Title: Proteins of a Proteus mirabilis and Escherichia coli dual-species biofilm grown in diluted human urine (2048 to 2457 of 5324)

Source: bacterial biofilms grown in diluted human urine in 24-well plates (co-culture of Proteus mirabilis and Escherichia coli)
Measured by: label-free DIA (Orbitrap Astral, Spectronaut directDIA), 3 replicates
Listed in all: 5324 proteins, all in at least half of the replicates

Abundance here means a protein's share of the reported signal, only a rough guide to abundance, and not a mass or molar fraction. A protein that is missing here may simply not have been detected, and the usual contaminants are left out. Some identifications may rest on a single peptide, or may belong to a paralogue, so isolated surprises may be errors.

rank	id	protein	matched species	amount (ppm)	detected in
2048	WP_004243291.1	methylphosphonate esterase		80	3/3
2049	WP_004246252.1	octaprenyl diphosphate synthase		80	3/3
2050	WP_001296168.1	cystine ABC transporter substrate-binding protein		80	3/3
2051	WP_012368859.1	MDR efflux pump AcrAB transcriptional activator RobA		80	3/3
2052	WP_000127356.1	adenine phosphoribosyltransferase		80	3/3
2053	WP_012368169.1	galactose-1-epimerase		80	3/3
2054	WP_001295547.1	PTS N-acetylgalactosamine transporter subunit IIB		80	3/3
2055	plsY	Glycerol-3-phosphate acyltransferase	Proteus mirabilis	79	3/3
2056	pyrF	Orotidine 5'-phosphate decarboxylase	Proteus mirabilis	79	3/3
2057	WP_004248418.1	NupC/NupG family nucleoside CNT transporter		79	3/3
2058	WP_012368843.1			79	3/3
2059	WP_000209353.1	glycyl radical protein		79	3/3
2060	WP_012368684.1			79	3/3
2061	lpoA	Penicillin-binding protein activator LpoA	Escherichia coli	79	3/3
2062	WP_001300891.1	zinc ribbon domain-containing protein YjdM		79	3/3
2063	WP_000097371.1	D-lactate dehydrogenase		79	3/3
2064	WP_001305065.1	Der GTPase-activating protein YihI		79	3/3
2065	tusA	Sulfur carrier protein TusA	Proteus mirabilis	79	3/3
2066	WP_012368722.1	hemolysin family protein		79	3/3
2067	WP_000190516.1	DUF3053 domain-containing protein		79	3/3
2068	WP_004242585.1	metal ABC transporter permease		79	3/3
2069	WP_000665218.1	CoA-binding protein		79	3/3
2070	WP_004243049.1	protease SohB		79	3/3
2071	WP_004242544.1	type I methionyl aminopeptidase		79	3/3
2072	WP_000973448.1	transcriptional regulator BolA		79	3/3
2073	WP_000014036.1	Re/Si-specific NAD(P)(+) transhydrogenase subunit beta		79	3/3
2074	WP_000032955.1	nitrate reductase subunit alpha		79	3/3
2075	WP_004244260.1	SDR family oxidoreductase		79	3/3
2076	WP_001138117.1	30S ribosomal protein S19		79	3/3
2077	WP_002365019.1	sulfide/dihydroorotate dehydrogenase-like FAD/NAD-binding protein		79	3/3
2078	WP_000130305.1	ATP-dependent protease ATP-binding subunit ClpX		79	3/3
2079	WP_004242561.1	non-heme ferritin		79	3/3
2080	mutS	DNA mismatch repair protein MutS	Escherichia coli	79	3/3
2081	WP_000137877.1	two-component system response regulator BaeR		78	3/3
2082	WP_001076405.1	glycosyltransferase family 4 protein		78	3/3
2083	WP_004243954.1	cupin domain-containing protein		78	3/3
2084	uvrA	UvrABC system protein A	Escherichia coli	78	3/3
2085	WP_012368708.1	5-amino-6-(5-phospho-D-ribitylamino)uracil phosphatase YigB		78	3/3
2086	rpsT	Small ribosomal subunit protein bS20	Proteus mirabilis	78	3/3
2087	WP_000349860.1	siroheme synthase CysG		78	3/3
2088	WP_004243730.1	amidophosphoribosyltransferase		78	3/3
2089	WP_001280638.1	putative adenosine monophosphate-protein transferase Fic		78	3/3
2090	WP_004247647.1	type VI secretion system baseplate subunit TssK		78	3/3
2091	WP_012367453.1	type II toxin-antitoxin system HipA family toxin		78	3/3
2092	dxr	1-deoxy-D-xylulose 5-phosphate reductoisomerase	Proteus mirabilis	78	3/3
2093	WP_004243811.1	GNAT family acetyltransferase		78	3/3
2094	WP_000912744.1	5-oxoprolinase subunit PxpC		78	3/3
2095	WP_000993444.1	glycogen phosphorylase		78	3/3
2096	WP_000110754.1	bifunctional aspartate kinase/homoserine dehydrogenase II		78	3/3
2097	WP_000874230.1			77	3/3
2098	WP_004243174.1	3-deoxy-7-phosphoheptulonate synthase		77	3/3
2099	WP_004248529.1	FAD-dependent 2-octaprenylphenol hydroxylase		77	3/3
2100	WP_000097574.1	cell division protein CpoB		77	3/3
2101	WP_004245150.1	aldehyde ferredoxin oxidoreductase		77	3/3
2102	rpsS	Small ribosomal subunit protein uS19	Proteus mirabilis	77	3/3
2103	WP_001230247.1	pentaheme c-type cytochrome TorC		77	3/3
2104	WP_012367709.1	filamentous hemagglutinin N-terminal domain-containing protein		77	3/3
2105	WP_001291426.1	glycosyltransferase family 2 protein		77	3/3
2106	WP_000768220.1	DEAD/DEAH box helicase family protein		77	3/3
2107	WP_012367569.1	sigma factor-binding protein Crl		77	3/3
2108	WP_001274963.1	envelope stress response membrane protein PspB		77	3/3
2109	nsrR	HTH-type transcriptional repressor NsrR	Proteus mirabilis	77	3/3
2110	WP_012368732.1			77	3/3
2111	WP_000934041.1	ATP-dependent Clp protease ATP-binding subunit ClpA		77	3/3
2112	WP_000141275.1	HTH-type transcriptional repressor AllR		77	3/3
2113	WP_000729155.1	bifunctional methylenetetrahydrofolate dehydrogenase/methenyltetrahydrofolate cyclohydrolase FolD		77	3/3
2114	WP_000980738.1	Tex family protein		76	3/3
2115	WP_000110954.1	murein tripeptide/oligopeptide ABC transporter ATP-binding protein OppD		76	3/3
2116	WP_012368310.1			76	3/3
2117	mutM	Formamidopyrimidine-DNA glycosylase	Proteus mirabilis	76	3/3
2118	WP_000860194.1	type I 3-dehydroquinate dehydratase		76	3/3
2119	WP_002361834.1	NUDIX hydrolase		76	3/3
2120	WP_004246754.1	rhomboid family intramembrane serine protease GlpG		76	3/3
2121	WP_004245176.1	hydrogenase expression/formation protein HypE		76	3/3
2122	WP_004246743.1	DUF4291 domain-containing protein		76	3/3
2123	WP_004246862.1	serine/threonine protein kinase		76	3/3
2124	WP_001107565.1	YggL family protein		76	3/3
2125	WP_001298684.1	secretion protein HlyD		76	3/3
2126	WP_001295992.1	YcgL domain-containing protein		76	3/3
2127	WP_012368356.1	AAA family ATPase		76	3/3
2128	WP_012368592.1	peptidoglycan glycosyltransferase/peptidoglycan DD-transpeptidase MrcA		76	3/3
2129	WP_000624375.1	type 3 dihydrofolate reductase		76	3/3
2130	WP_002382117.1	DeoR/GlpR family DNA-binding transcription regulator		76	3/3
2131	WP_004243267.1	peptide-methionine (R)-S-oxide reductase MsrB		76	3/3
2132	WP_004244835.1	tRNA (guanosine(46)-N7)-methyltransferase TrmB		76	3/3
2133	WP_001001909.1	molecular chaperone YcdY		76	3/3
2134	WP_004245552.1	DNA topoisomerase IV subunit A		76	3/3
2135	WP_012368049.1	universal stress protein		76	3/3
2136	WP_012367704.1			76	3/3
2137	rimO	Ribosomal protein uS12 methylthiotransferase RimO	Proteus mirabilis	75	3/3
2138	WP_000671170.1	Orn/Lys/Arg decarboxylase N-terminal domain-containing protein		75	3/3
2139	WP_012368301.1			75	3/3
2140	WP_012368571.1			75	3/3
2141	WP_001295467.1	phosphoribosylaminoimidazolesuccinocarboxamide synthase		75	3/3
2142	WP_000285366.1	sugar/pyridoxal phosphate phosphatase YigL		75	3/3
2143	WP_001139282.1	UDP-3-O-(3-hydroxymyristoyl)glucosamine N-acyltransferase		75	3/3
2144	WP_080544259.1	formate dehydrogenase subunit alpha		75	3/3
2145	WP_000698972.1	exonuclease subunit SbcC		75	3/3
2146	WP_001219792.1	UDP-N-acetylmuramate:L-alanyl-gamma-D-glutamyl-meso-diaminopimelate ligase		75	3/3
2147	WP_010723084.1	polynucleotide adenylyltransferase PcnB		75	3/3
2148	WP_000235828.1	ornithine carbamoyltransferase		75	2/3
2149	PMI1003	Probable phosphatase PMI1003	Proteus mirabilis	75	3/3
2150	WP_000006816.1	1-deoxy-D-xylulose-5-phosphate synthase		75	3/3
2151	WP_001163909.1	aminobutyraldehyde dehydrogenase		75	3/3
2152	WP_004244030.1	bifunctional protein-disulfide isomerase/oxidoreductase DsbC		75	3/3
2153	yaeP	UPF0253 protein YaeP	Escherichia coli	75	3/3
2154	WP_001304330.1	Fe-S cluster assembly protein SufB		75	3/3
2155	WP_004248952.1	trp operon repressor		74	3/3
2156	WP_004244918.1	MR/P fimbria adhesin subunit MrpH		74	3/3
2157	WP_012368584.1	hypothetical protein		74	3/3
2158	WP_000194829.1	30S ribosomal protein S12 methylthiotransferase accessory factor YcaO		74	3/3
2159	WP_000693755.1	g-type lysoyme inhibitor PliG		74	3/3
2160	cmoB	tRNA U34 carboxymethyltransferase	Proteus mirabilis	74	3/3
2161	WP_000236276.1	oxidoreductase		74	3/3
2162	yceF	7-methyl-GTP pyrophosphatase	Escherichia coli	74	3/3
2163	WP_000144359.1	valine--pyruvate transaminase		74	3/3
2164	WP_001202164.1	cysteine/glutathione ABC transporter ATP-binding protein/permease CydC		74	3/3
2165	WP_004245080.1	Lrp/AsnC family transcriptional regulator		74	3/3
2166	WP_000517097.1	protein YibT		74	3/3
2167	WP_024182229.1			74	3/3
2168	rnhA	Ribonuclease H	Proteus mirabilis	74	3/3
2169	WP_012367655.1			74	3/3
2170	epmA	Elongation factor P--(R)-beta-lysine ligase	Proteus mirabilis	74	3/3
2171	WP_004243096.1	YcjX family protein		74	3/3
2172	WP_012367698.1	arginine ABC transporter ATP-binding protein ArtP		74	3/3
2173	WP_000448156.1	glycerol-3-phosphate dehydrogenase		74	3/3
2174	WP_000845107.1	aspartate--ammonia ligase		74	3/3
2175	WP_000361470.1	HlyD family secretion protein		74	3/3
2176	ompF	Outer membrane porin F	Escherichia coli	74	3/3
2177	WP_004245090.1	transcriptional regulator BolA		74	3/3
2178	WP_004245423.1	lactate oxidase		74	3/3
2179	WP_012367741.1	DNA helicase IV		73	3/3
2180	WP_001107125.1	YgeY family selenium metabolism-linked hydrolase		73	3/3
2181	WP_012367665.1			73	3/3
2182	WP_011076705.1	formate dehydrogenase-N subunit alpha		73	3/3
2183	WP_000986622.1	alpha-galactosidase		73	3/3
2184	WP_000818414.1	polyamine aminopropyltransferase		73	3/3
2185	WP_004250112.1	spermidine/putrescine ABC transporter permease PotB		73	3/3
2186	WP_004243899.1	RNA polymerase sigma factor RpoE		73	3/3
2187	WP_000984819.1	YebY family protein		73	3/3
2188	WP_000462905.1	DNA-binding transcriptional regulator Fis		73	3/3
2189	WP_000621329.1			73	3/3
2190	argP	HTH-type transcriptional regulator ArgP	Proteus mirabilis	73	3/3
2191	WP_001138584.1	spermidine N1-acetyltransferase		73	3/3
2192	WP_000568275.1	cytochrome d ubiquinol oxidase subunit II		73	3/3
2193	WP_000758655.1	lipoprotein YgdR		73	3/3
2194	WP_001024185.1	UDP-glucose 4-epimerase GalE		73	3/3
2195	kdsB	3-deoxy-manno-octulosonate cytidylyltransferase	Escherichia coli	73	3/3
2196	WP_012368237.1			73	3/3
2197	WP_004244923.1	fimbrial protein		73	3/3
2198	azoR	FMN-dependent NADH:quinone oxidoreductase	Escherichia coli	73	3/3
2199	WP_001156181.1	rhodanese-like domain-containing protein		73	3/3
2200	queA	S-adenosylmethionine:tRNA ribosyltransferase-isomerase	Proteus mirabilis	73	3/3
2201	WP_004244480.1	ATP-binding cassette domain-containing protein		73	3/3
2202	WP_012367516.1	ABC transporter ATP-binding protein		72	3/3
2203	WP_001207098.1	pseudouridine kinase		72	3/3
2204	WP_012368029.1	TonB-dependent receptor		72	3/3
2205	WP_000913396.1	rod shape-determining protein MreB		72	3/3
2206	WP_012367840.1	acetolactate synthase AlsS		72	3/3
2207	WP_000532923.1	YebC/PmpR family DNA-binding transcriptional regulator		72	3/3
2208	WP_004247118.1	NUDIX hydrolase		72	3/3
2209	WP_000187442.1	glucuronate isomerase		72	3/3
2210	WP_000984796.1	DUF2884 domain-containing protein		72	3/3
2211	WP_004244135.1	transcriptional regulator LeuO		72	3/3
2212	WP_004245455.1	SDR family oxidoreductase		72	3/3
2213	WP_000375944.1	glucan biosynthesis protein OpgD		72	3/3
2214	WP_001044673.1	XcbB/CpsF family capsular polysaccharide biosynthesis protein		72	3/3
2215	WP_012368074.1			72	3/3
2216	WP_000187799.1	anaerobic ribonucleoside-triphosphate reductase		72	3/3
2217	truD	tRNA pseudouridine synthase D	Proteus mirabilis	72	3/3
2218	WP_000104576.1	intracellular growth attenuator protein IgaA		72	3/3
2219	WP_012368121.1			72	3/3
2220	WP_012368044.1	N-acetylmuramoyl-L-alanine amidase		71	3/3
2221	fsaA	Fructose-6-phosphate aldolase 1	Escherichia coli	71	3/3
2222	WP_012368230.1	8-oxo-dGTP diphosphatase MutT		71	3/3
2223	WP_012368728.1	serine-type D-Ala-D-Ala carboxypeptidase		71	3/3
2224	WP_012368748.1	hypothetical protein		71	3/3
2225	WP_004244922.1	fimbrial protein		71	3/3
2226	glgB	1,4-alpha-glucan branching enzyme GlgB	Escherichia coli	71	3/3
2227	WP_000785920.1	alanine transaminase		71	3/3
2228	WP_001296072.1	sulfatase		71	3/3
2229	WP_012367682.1	hypothetical protein		71	3/3
2230	WP_000074527.1	alanine transaminase AlaA		71	3/3
2231	erpA	Iron-sulfur cluster insertion protein ErpA	Proteus mirabilis	71	3/3
2232	WP_000875487.1	protein CreA		71	3/3
2233	WP_012368870.1	EexN family lipoprotein		71	3/3
2234	WP_004246841.1	dipeptide ABC transporter permease DppB		70	3/3
2235	WP_004247090.1	endolytic transglycosylase MltG		70	3/3
2236	WP_004245719.1	FxsA family protein		70	3/3
2237	WP_001019197.1	addiction module toxin, GnsA/GnsB family		70	3/3
2238	PMI0140	Nucleoid-associated protein PMI0140	Proteus mirabilis	70	3/3
2239	WP_000224099.1	LPS export ABC transporter ATP-binding protein		70	3/3
2240	WP_000981974.1	tRNA (adenosine(37)-N6)-threonylcarbamoyltransferase complex ATPase subunit type 1 TsaE		70	3/3
2241	WP_004251102.1	transferase		70	3/3
2242	WP_004246397.1	LysR substrate-binding domain-containing protein		70	3/3
2243	WP_001305244.1	CDP-diacylglycerol--serine O-phosphatidyltransferase		70	3/3
2244	WP_000838948.1	RpoE-regulated lipoprotein		70	3/3
2245	WP_012368504.1	HAD family hydrolase		70	3/3
2246	WP_001295175.1	multidrug efflux MFS transporter periplasmic adaptor subunit EmrA		70	3/3
2247	WP_004251413.1	fimbrial protein		70	3/3
2248	WP_004243466.1	sodium:alanine symporter family protein		70	3/3
2249	WP_000197686.1	outer membrane protein assembly factor BamD		69	3/3
2250	WP_004245585.1	DNA primase		69	3/3
2251	WP_001047339.1			69	3/3
2252	WP_012368103.1	5'-deoxynucleotidase		69	3/3
2253	mutL	DNA mismatch repair protein MutL	Proteus mirabilis	69	3/3
2254	WP_000904502.1	SPFH domain-containing protein		69	3/3
2255	WP_004247580.1	amidohydrolase		69	3/3
2256	trpA	Tryptophan synthase alpha chain	Escherichia coli	69	3/3
2257	WP_021549260.1			69	3/3
2258	yiaD	Probable lipoprotein YiaD	Escherichia coli	69	3/3
2259	WP_000467180.1	cytochrome o ubiquinol oxidase subunit I		69	3/3
2260	WP_000497726.1	outer membrane-stress sensor serine endopeptidase DegS		69	3/3
2261	WP_001304419.1	type I DNA topoisomerase		69	3/3
2262	WP_004245498.1	transcriptional regulator GcvA		69	3/3
2263	WP_012368113.1			69	3/3
2264	WP_012368570.1	extracellular solute-binding protein		69	3/3
2265	WP_001313744.1	purine nucleoside phosphoramidase		69	3/3
2266	WP_000290263.1	thiosulfate/sulfate ABC transporter substrate-binding protein CysP		69	3/3
2267	WP_004246621.1	DUF485 domain-containing protein		68	3/3
2268	WP_001289179.1	aspartate-semialdehyde dehydrogenase		68	3/3
2269	WP_000568142.1	GNAT family N-acetyltransferase		68	3/3
2270	WP_000445548.1	intermembrane transport protein PqiB		68	3/3
2271	WP_001023115.1	PTS N-acetyl glucosamine transporter subunit IIABC		68	3/3
2272	WP_001005448.1	iron-sulfur cluster carrier protein ApbC		68	3/3
2273	WP_004245298.1	phospholipid ABC transporter ATP-binding protein MlaF		68	3/3
2274	WP_000020034.1	heme utilization cystosolic carrier protein HutX		68	3/3
2275	WP_004247817.1	exodeoxyribonuclease I		68	3/3
2276	ybeY	Endoribonuclease YbeY	Proteus mirabilis	68	3/3
2277	WP_000932839.1	16S rRNA (guanine(527)-N(7))-methyltransferase RsmG		68	3/3
2278	WP_000860032.1	alpha/beta hydrolase		68	3/3
2279	rpsN	Small ribosomal subunit protein uS14	Proteus mirabilis	68	3/3
2280	ltnD	L-threonate dehydrogenase	Escherichia coli	68	3/3
2281	WP_004248301.1	sugar-phosphatase		68	3/3
2282	fes	Iron(III) enterobactin esterase	Escherichia coli	68	3/3
2283	pagP	Lipid A acyltransferase PagP	Proteus mirabilis	68	3/3
2284	WP_001229462.1	thiosulfate sulfurtransferase YgaP		68	3/3
2285	WP_012368112.1	phosphohistidine phosphatase SixA		68	3/3
2286	WP_004245667.1	DNA repair protein RadA		68	3/3
2287	WP_000639816.1	quercetin 2,3-dioxygenase		67	3/3
2288	betB	Betaine aldehyde dehydrogenase	Escherichia coli	67	3/3
2289	WP_000891621.1	hydrolase		67	3/3
2290	WP_012368660.1	ADP-heptose--LPS heptosyltransferase RfaF		67	3/3
2291	kdsD	Arabinose 5-phosphate isomerase KdsD	Escherichia coli	67	3/3
2292	WP_001118861.1	preprotein translocase subunit SecY		67	3/3
2293	WP_001288583.1	F0F1 ATP synthase subunit delta		67	3/3
2294	WP_000035479.1	ferrichrome porin FhuA		67	3/3
2295	WP_004248275.1	ArsC family reductase		67	3/3
2296	WP_004242534.1	DUF465 domain-containing protein		67	3/3
2297	WP_012368608.1			67	3/3
2298	WP_004243259.1	selenide, water dikinase SelD		67	3/3
2299	WP_001357400.1	orotidine-5'-phosphate decarboxylase		67	3/3
2300	WP_012368536.1	oxygen-independent coproporphyrinogen III oxidase		67	3/3
2301	WP_001261017.1	DUF3313 domain-containing protein		67	3/3
2302	WP_004249664.1	TDP-N-acetylfucosamine:lipid II N-acetylfucosaminyltransferase		67	3/3
2303	murE	UDP-N-acetylmuramoyl-L-alanyl-D-glutamate--2,6-diaminopimelate ligase	Escherichia coli	67	3/3
2304	WP_012367469.1	thiamine-phosphate kinase		67	3/3
2305	solA	N-methyl-L-tryptophan oxidase	Escherichia coli	67	3/3
2306	WP_012368325.1			67	3/3
2307	WP_004245441.1	GntR family transcriptional regulator		66	3/3
2308	WP_001295770.1	division/cell wall cluster transcriptional repressor MraZ		66	3/3
2309	WP_012367689.1	bifunctional phosphoribosyl-AMP cyclohydrolase/phosphoribosyl-ATP diphosphatase HisIE		66	3/3
2310	WP_004248153.1	pyridoxal kinase PdxY		66	3/3
2311	WP_000826132.1	DUF2756 family protein		66	3/3
2312	WP_000857405.1	O-acetyl-ADP-ribose deacetylase		66	3/3
2313	WP_000065646.1	colibactin biosynthesis thioesterase ClbQ		66	3/3
2314	WP_004247785.1	DUF1971 domain-containing protein		66	3/3
2315	WP_000642546.1	formate transporter FocA		66	3/3
2316	WP_000050789.1	nucleoid-associated protein YejK		66	3/3
2317	WP_004249673.1	DNA helicase Rep		66	3/3
2318	hscA	Chaperone protein HscA	Proteus mirabilis	66	3/3
2319	WP_001468166.1	threonine ammonia-lyase, biosynthetic		66	3/3
2320	WP_000072533.1	septum site-determining protein MinC		66	3/3
2321	ruvB	Holliday junction branch migration complex subunit RuvB	Proteus mirabilis	66	3/3
2322	zipA	Cell division protein ZipA	Escherichia coli	66	3/3
2323	WP_004248989.1	hydrogenase 2 large subunit		66	3/3
2324	WP_001308392.1	Ivy family C-type lysozyme inhibitor		66	3/3
2325	acs	Acetyl-coenzyme A synthetase	Escherichia coli	66	3/3
2326	WP_012368773.1			66	3/3
2327	WP_012368902.1	addiction module antidote protein		66	3/3
2328	WP_001295343.1	outer membrane lipoprotein chaperone LolA		65	3/3
2329	WP_000785721.1	phage holin family protein		65	3/3
2330	WP_012367830.1	tRNA-binding protein		65	3/3
2331	WP_004243132.1	ribonuclease T		65	3/3
2332	pmfE	Putative minor fimbrial subunit PmfE	Proteus mirabilis	65	3/3
2333	WP_000566393.1	low-specificity L-threonine aldolase		65	3/3
2334	WP_004243646.1	response regulator transcription factor RcsB		65	3/3
2335	WP_001094473.1	L-aspartate oxidase		65	3/3
2336	WP_001176294.1	GTP cyclohydrolase II		65	3/3
2337	WP_004246936.1	Trk system potassium transporter TrkA		65	3/3
2338	WP_001231421.1	endolytic peptidoglycan transglycosylase RlpA		65	3/3
2339	slmA	Nucleoid occlusion factor SlmA	Proteus mirabilis	65	3/3
2340	WP_012368002.1	aminotransferase class I/II-fold pyridoxal phosphate-dependent enzyme		65	3/3
2341	WP_004252518.1	EfeM/EfeO family lipoprotein		65	3/3
2342	WP_001304738.1	enterotoxin		65	3/3
2343	WP_000734302.1	adenosylmethionine decarboxylase		65	3/3
2344	WP_001297068.1	fatty acid biosynthesis protein FabY		65	3/3
2345	WP_000820369.1	autotransporter adhesin Ag43		65	3/3
2346	WP_001295474.1	phosphoribosylformylglycinamidine cyclo-ligase		65	3/3
2347	WP_000859787.1	knotted carbamoyltransferase YgeW		65	3/3
2348	WP_012368788.1	Sec-independent protein translocase protein TatB		65	3/3
2349	WP_004246939.1	Zn(2+)-responsive transcriptional regulator		65	3/3
2350	WP_001247093.1	ribonuclease PH		65	3/3
2351	WP_004248106.1	stress response translation initiation inhibitor YciH		65	3/3
2352	WP_004244828.1	YggT family protein		65	3/3
2353	WP_012368464.1	MBOAT family O-acyltransferase		65	3/3
2354	WP_001269673.1	LPS assembly lipoprotein LptE		64	3/3
2355	uvrC	UvrABC system protein C	Proteus mirabilis	64	3/3
2356	WP_004246811.1	fatty acid biosynthesis protein FabY		64	3/3
2357	WP_004244597.1	chromosome partition protein MukF		64	3/3
2358	WP_012368203.1	hypothetical protein		64	3/3
2359	WP_000090097.1	colicin uptake protein TolR		64	3/3
2360	WP_004245714.1	NAD(P)H-binding protein		64	3/3
2361	WP_000397351.1	molybdopterin molybdotransferase MoeA		64	3/3
2362	WP_004248176.1	Fe-S cluster assembly scaffold SufA		64	3/3
2363	WP_000934823.1	protein translocase subunit SecD		63	3/3
2364	WP_012367593.1	N-acetylglucosamine repressor		63	3/3
2365	WP_004247093.1	metal-dependent hydrolase		63	3/3
2366	WP_012368853.1	insulinase family protein		63	3/3
2367	WP_004243735.1	DedA family protein		63	3/3
2368	WP_000116315.1	23S rRNA (cytosine(1962)-C(5))-methyltransferase RlmI		63	3/3
2369	WP_004244498.1	TIGR00730 family Rossman fold protein		63	3/3
2370	WP_001082836.1	beta-galactosidase subunit alpha		63	3/3
2371	rsmC	Ribosomal RNA small subunit methyltransferase C	Escherichia coli	63	3/3
2372	WP_004243756.1	50S ribosomal protein L3 N(5)-glutamine methyltransferase		63	3/3
2373	WP_000393511.1	NADH-quinone oxidoreductase subunit J		63	3/3
2374	WP_004245134.1	zinc ribbon domain-containing protein YjdM		63	3/3
2375	mukB	Chromosome partition protein MukB	Escherichia coli	63	3/3
2376	WP_012367479.1	ATP-dependent RNA helicase DbpA		63	3/3
2377	WP_004247114.1	two-component system response regulator PhoP		63	3/3
2378	WP_000934920.1	archaetidylserine decarboxylase		63	3/3
2379	WP_000828351.1	DNA-binding transcriptional regulator ArgP		63	3/3
2380	WP_041707154.1	UvrD-helicase domain-containing protein		63	3/3
2381	WP_000226815.1	GTP diphosphokinase		62	3/3
2382	WP_000107380.1	Ni/Fe-hydrogenase large subunit		62	3/3
2383	WP_004250914.1	DNA topoisomerase III		62	3/3
2384	moaC	Cyclic pyranopterin monophosphate synthase	Proteus mirabilis	62	3/3
2385	WP_004249706.1	cystathionine gamma-synthase		62	3/3
2386	ddlA	D-alanine--D-alanine ligase A	Escherichia coli	62	3/3
2387	WP_012368550.1			62	3/3
2388	WP_004246253.1	DNA-binding protein		62	3/3
2389	WP_000818618.1	shikimate kinase AroK		62	3/3
2390	WP_004250285.1	lysophospholipid acyltransferase family protein		62	3/3
2391	cmoA	Carboxy-S-adenosyl-L-methionine synthase	Proteus mirabilis	62	3/3
2392	cdd	Cytidine deaminase	Proteus mirabilis	62	3/3
2393	kdpA	Potassium-transporting ATPase potassium-binding subunit	Escherichia coli	62	3/3
2394	WP_004246479.1	glycosyltransferase family 4 protein		62	3/3
2395	WP_004245290.1	outer membrane-stress sensor serine endopeptidase DegS		62	3/3
2396	WP_000980604.1	exodeoxyribonuclease I		62	3/3
2397	WP_001174481.1	23S rRNA accumulation protein YceD		61	3/3
2398	WP_000061974.1	C-type lysozyme inhibitor		61	3/3
2399	WP_004243230.1	oligopeptide ABC transporter permease OppB		61	3/3
2400	WP_004250217.1	3',5'-cyclic-AMP phosphodiesterase		61	3/3
2401	WP_004246786.1	phosphate signaling complex protein PhoU		61	3/3
2402	PMI0339	UPF0301 protein PMI0339	Proteus mirabilis	61	3/3
2403	WP_000967595.1	YciI family protein		61	3/3
2404	WP_000957911.1	phosphoenolpyruvate--protein phosphotransferase		61	3/3
2405	WP_000378258.1	membrane protein insertase YidC		61	3/3
2406	WP_000818231.1	3-isopropylmalate dehydratase small subunit		61	3/3
2407	trpB	Tryptophan synthase beta chain	Proteus mirabilis	61	3/3
2408	WP_000332036.1	class Ia ribonucleoside-diphosphate reductase subunit beta		61	3/3
2409	WP_004243315.1	divalent-cation tolerance protein CutA		61	3/3
2410	WP_004244286.1	aminoimidazole riboside kinase		61	3/3
2411	WP_000719990.1	enamine/imine deaminase		61	3/3
2412	WP_232504893.1			61	3/3
2413	WP_001443229.1	lipoprotein		61	3/3
2414	WP_012368016.1	D-hexose-6-phosphate mutarotase		61	3/3
2415	WP_000534254.1	AIDA repeat-containing protein		61	3/3
2416	WP_000737290.1	porin OmpD		61	3/3
2417	WP_001529412.1	Gfo/Idh/MocA family oxidoreductase		61	3/3
2418	pdxJ	Pyridoxine 5'-phosphate synthase	Escherichia coli	61	3/3
2419	WP_000736139.1	Gfo/Idh/MocA family oxidoreductase		61	3/3
2420	WP_001327406.1	metalloprotease LoiP		61	3/3
2421	WP_004246453.1	NAD(P)H-dependent glycerol-3-phosphate dehydrogenase		61	3/3
2422	WP_004246056.1	lipoyl(octanoyl) transferase LipB		61	3/3
2423	WP_020803314.1	DNA distortion polypeptide 1		60	3/3
2424	WP_012367571.1			60	3/3
2425	WP_000572452.1	molybdopterin-dependent oxidoreductase FAD-binding subunit		60	2/3
2426	WP_000131310.1	Tol-Pal system protein TolQ		60	3/3
2427	WP_001297921.1	LPS O-antigen chain length determinant protein WzzB		60	3/3
2428	WP_000976070.1	dUTP diphosphatase		60	3/3
2429	WP_000257278.1	elongation factor P		60	3/3
2430	WP_004244295.1	HTH-type transcriptional activator AllS		60	3/3
2431	WP_004249736.1	divergent polysaccharide deacetylase family protein		60	3/3
2432	WP_012368742.1	hypothetical protein		60	3/3
2433	WP_004243412.1	neutral zinc metallopeptidase		60	3/3
2434	WP_004243099.1	envelope stress response membrane protein PspC		60	3/3
2435	WP_012368508.1	elongation factor Tu		60	3/3
2436	WP_012368813.1	2OG-Fe dioxygenase family protein		60	3/3
2437	WP_001045530.1	23S rRNA (cytidine(2498)-2'-O)-methyltransferase RlmM		60	3/3
2438	WP_000597756.1	fimbrial protein		60	3/3
2439	WP_001230079.1	argininosuccinate lyase		60	3/3
2440	WP_004245054.1	C4-dicarboxylate transporter DcuC		60	3/3
2441	WP_001136827.1	elongation factor P-like protein YeiP		60	3/3
2442	ymdF	Uncharacterized protein YmdF	Escherichia coli	60	3/3
2443	engB	Probable GTP-binding protein EngB	Escherichia coli	60	3/3
2444	pth	Peptidyl-tRNA hydrolase	Proteus mirabilis	60	3/3
2445	WP_002414355.1	kinase		60	3/3
2446	WP_000419018.1	SNF2-related protein		60	3/3
2447	WP_000622357.1	citrate (pro-3S)-lyase subunit beta		59	3/3
2448	WP_000816232.1	thymidylate synthase		59	3/3
2449	WP_000905920.1	capsule polysaccharide export inner-membrane protein KpsE		59	3/3
2450	WP_012368038.1			59	3/3
2451	WP_004250107.1	4-hydroxybenzoate octaprenyltransferase		59	3/3
2452	WP_000366127.1	ClpXP protease specificity-enhancing factor		59	3/3
2453	WP_001053178.1	YqgE/AlgH family protein		59	3/3
2454	WP_004244471.1	uridine diphosphate-N-acetylglucosamine-binding protein YvcK		59	3/3
2455	WP_004246138.1	XRE family transcriptional regulator		59	3/3
2456	alaS	Alanine--tRNA ligase	Escherichia coli	59	3/3
2457	WP_004242988.1	hypothetical protein		59	3/3